# NDE1 – NADH-ubiquinone reductase (H(+)-translocating) in Candida albicans [Q5AEC9]

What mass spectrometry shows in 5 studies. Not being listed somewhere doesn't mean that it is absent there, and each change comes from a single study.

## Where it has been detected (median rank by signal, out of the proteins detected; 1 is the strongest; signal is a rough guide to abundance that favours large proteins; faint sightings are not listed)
- cultured cells — no. 950 of 3600 (3 studies, 410 to 1000)
- bone marrow-derived macrophages (Mus musculus with Candida albicans) — no. 1700 of 9300 (1 study)

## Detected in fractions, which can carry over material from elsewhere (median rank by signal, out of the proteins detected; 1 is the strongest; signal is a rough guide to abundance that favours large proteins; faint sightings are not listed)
- cultured cells, mitochondria — no. 77 of 2000 (1 study)

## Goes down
- Candida albicans SC5314 cells | Spider medium vs YNB minimal medium | 3.4-fold (n=4)